# CHLRE_17g726350v5, (1 of 2) KOG4491 - Predicted membrane protein, Chlamydomonas reinhardtii

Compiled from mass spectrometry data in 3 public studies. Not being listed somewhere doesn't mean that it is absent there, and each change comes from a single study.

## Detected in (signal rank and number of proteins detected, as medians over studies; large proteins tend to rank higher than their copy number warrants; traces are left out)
  cultured cells	#4200 of 11000 (1 study)

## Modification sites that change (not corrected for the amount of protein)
  S255 phosphorylation (CHLRE_17g726350v5): high light for 24 h vs normal light [Chlamydomonas reinhardtii cells grown photoautotrophically in TP medium (strains CC-124, CC-125 and CC-4375 IFT46::YFP)]: 1.5x lower (n=12)
  S265 phosphorylation (CHLRE_17g726350v5): PetD ΔN vs wild type [Chlamydomonas reinhardtii cells]: 1.6x lower (n=4)